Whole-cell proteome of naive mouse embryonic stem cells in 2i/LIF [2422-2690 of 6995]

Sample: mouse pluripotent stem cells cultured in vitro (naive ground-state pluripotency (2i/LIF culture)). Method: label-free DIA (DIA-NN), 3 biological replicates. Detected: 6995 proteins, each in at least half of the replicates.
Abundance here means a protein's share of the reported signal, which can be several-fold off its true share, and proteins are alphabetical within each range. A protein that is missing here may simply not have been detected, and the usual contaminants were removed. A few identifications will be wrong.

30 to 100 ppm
Gene name,Protein id
1700037H04Rik,F8WIU1
Aasdhppt,Q9CQF6
Acad8,Q9D7B6
Acat1,Q8QZT1
Acot8,P58137
Acsl4,Q9QUJ7
Adnp2,Q8CHC8
Ahcyl1,Q80SW1
Akr1b8,P45377
Anapc13,Q8R034
Anapc4,Q91W96
Anxa2,P07356
Ap3m1,Q9JKC8
Apeh,Q8R146
Arhgap12,Q8C0D4
Arhgef1,Q61210
Arhgef2,Q60875
Arid1b,E9Q4N7
Arl6ip5,Q8R5J9
Armt1,A6H630
Asb6,Q91ZU1
Atl2,Q6PA06
Atl3,Q91YH5
Atp1b3,P97370
Atp6v1h,Q8BVE3
Atpaf1,Q811I0
Bloc1s1,O55102
Bola1,Q9D8S9
Ca13,Q9D6N1
Capns1,O88456
Carm1,Q9WVG6
Carmil1,Q6EDY6
Ccdc47,Q9D024
Ccdc93,Q7TQK5
Cd81,P35762
Cdc23,Q8BGZ4
Cdk5,P49615
Chd1,P40201
Chek1,O35280
Chmp4b,Q9D8B3
Cip2a,Q8BWY9
Cisd2,Q9CQB5
Cit,P49025
Ckap2,Q3V1H1
Clybl,Q8R4N0
Cmas,Q99KK2
Cnot9,Q9JKY0
Cobl,Q5NBX1
Cog4,Q8R1U1
Commd8,Q9CZG3
Copg2,Q9QXK3
Crbn,Q8C7D2
Creld2,Q9CYA0
Cstf1,Q99LC2
Cwc22,Q8C5N3
Cwf19l1,Q8CI33
Cyb5r1,Q9DB73
Dars2,Q8BIP0
Dcp1a,Q91YD3
Dcp2,Q9CYC6
Dctn3,Q9Z0Y1
Dctpp1,Q9QY93
Ddx50,Q99MJ9
Dhrs1,Q99L04
Dicer1,Q8R418
Dis3l2,Q8CI75
Dnah7c,A0A087WR13
Dnajc21,E9Q8D0
Dnmt3l,Q9CWR8
Dpysl3,Q62188
E2f4,Q8R0K9
Ech1,O35459
Ehd4,Q9EQP2
Elavl2,Q60899
Ell,O08856
Emc2,Q9CRD2
Ercc6l,Q8BHK9
Ero1a,Q8R180
Esco2,Q8CIB9
Etl4,E9QAU4
Etv6,P97360
Exoc7,O35250
Exosc7,Q9D0M0
Fam114a2,Q8VE88
Fcf1,Q9CTH6
Fdft1,P53798
Fignl1,Q8BPY9
Fxn,O35943
Gaa,P70699
Gabarapl2,P60521
Gadd45gip1,Q9CR59
Gdi1,P50396
Gins1,Q9CZ15
Gm16286,Q9CQX6
Golph3,Q9CRA5
Golph3l,Q8R088
Gpc4,P51655
Gtf2h5,Q8K2X8
H6pd,Q8CFX1
Hbs1l,Q69ZS7
Hccs,P53702
Hltf,Q6PCN7
Hmgn5,Q9JL35
Hp1bp3,Q3TEA8
Inip,Q3TXT3
Ints10,Q8K2A7
Ints4,Q8CIM8
Irf2bp1,Q8R3Y8
Itpk1,Q8BYN3
Ivns1abp,Q920Q8
Jak3,Q62137
Katna1,Q9WV86
Kdm4a,Q8BW72
Kin,Q8K339
Kmt2b,O08550
Kpna1,Q60960
Lamtor1,Q9CQ22
Lamtor3,O88653
Lipe,P54310
Llgl2,Q3TJ91
Lss,Q8BLN5
Ly6e,Q64253
Lypla2,Q9WTL7
Lyrm4,Q8K215
Mcmbp,Q8R3C0
Med29,Q9DB91
Mien1,Q9CQ86
Mindy1,Q76LS9
Mpst,Q99J99
Mrpl16,Q99N93
Mrpl27,Q99N92
Mrpl37,Q921S7
Mrpl40,Q9Z2Q5
Mrpl41,Q9CQN7
Mrpl44,Q9CY73
Mrpl48,Q8JZS9
Mrps15,Q9DC71
Mrps18a,Q99N85
Mrps22,Q9CXW2
Mrps27,Q8BK72
Mrps6,P58064
Mtr,A6H5Y3
Mtx1,P47802
Mtx2,O88441
Myh14,Q6URW6
Naf1,Q3UMQ8
Ndufa13,Q9ERS2
Ndufaf2,Q59J78
Ndufb11,O09111
Nelfa,Q8BG30
Nhlrc2,Q8BZW8
Nipsnap3b,Q9CQE1
Nisch,Q80TM9
Nle1,Q8VEJ4
Nnt,Q61941
Nol10,Q5RJG1
Nploc4,P60670
Nrbf2,Q8VCQ3
Nsmce3,Q9CPR8
Nsun5,Q8K4F6
Nudt16l1,Q8VHN8
Oard1,Q8R5F3
Oas1a,P11928
Orc4,O88708
Oxa1l,Q8BGA9
Paip2,Q9D6V8
Pald1,P70261
Pals2,Q9JLB0
Pard6b,Q9JK83
Pbrm1,Q8BSQ9
Pdk1,Q8BFP9
Pdk3,Q922H2
Pdrg1,P59048
Pepd,Q11136
Pex5,O09012
Pgam5,Q8BX10
Pgk2,P09041
Pgm2,Q7TSV4
Pnkp,Q9JLV6
Pole,Q9WVF7
Pole3,Q9JKP7
Polr2f,P61219
Polr2i,P60898
Ppp1r10,Q80W00
Ppp4c,P97470
Prim2,P33610
Prp4k,Q61136
Psme4,Q5SSW2
Psmg2,Q9EST4
Ptgr2,Q8VDQ1
Pum2,Q80U58
Rab21,P35282
Rad51ap1,Q8C551
Rap1a,P62835
Rbm12b2,Q66JV4
Rbm22,Q8BHS3
Rbm38,Q62176
Rbm7,Q9CQT2
Rbmx2,Q8R0F5
Reep4,Q8K072
Reps1,O54916
Romo1,P60603
Rpl29,P47915
Rpp40,Q8R1F9
Saal1,Q9D2C2
Sbf1,Q6ZPE2
Sbno1,Q689Z5
Scaf8,Q6DID3
Selenof,Q9ERR7
Serf1/Serf2,O88892
Setd1a,E9PYH6
Sfswap,Q3USH5
Sh3bp1,P55194
Skic2,Q6NZR5
Skic3,F8VPK0
Sltm,Q8CH25
Sms,P97355
Snip1,Q8BIZ6
Spats2,Q8K1N4
Spc24,Q9D083
Spc25,Q3UA16
Spcs3,Q6ZWQ7
Srek1,Q8BZX4
Stam2,O88811
Strn4,P58404
Stx12,Q9ER00
Sumf2,Q8BPG6
Supt4h1a/Supt4h1b,P63271
Surf6,P70279
Swap70,Q6A028
Szrd1,Q6NXN1
Tada3,Q8R0L9
Taf9,Q8VI33
Tars2,Q3UQ84
Tbp,P29037
Tdp1,Q8BJ37
Tfip11,Q9ERA6
Tmem43,Q9DBS1
Trappc5,Q9CQA1
Trim33,Q99PP7
Tsn,Q62348
Tssc4,Q9JHE7
Ttc4,Q8R3H9
Ttc5,Q99LG4
Uaca,Q8CGB3
Ube2g1,P62254
Ube2r2,Q6ZWZ2
Ube2z,Q3UE37
Ubqln4,Q99NB8
Ubr5,Q80TP3
Ubxn7,Q6P5G6
Uck2,Q99PM9
Ufc1,Q9CR09
Ung,P97931
Upf2,A2AT37
Upf3b,Q3ULL6
Urb2,E9Q7L1
Usp8,Q80U87
Utrn,E9Q6R7
Virma,A2AIV2
Vps28,Q9D1C8
Vwa5a,Q99KC8
Wapl,Q65Z40
Wasf2,Q8BH43
Wdr70,Q3TWF6
Wipf2,Q6PEV3
Znf593,Q9DB42
Znf655,Q9CZP3
Zng1,Q8VEH6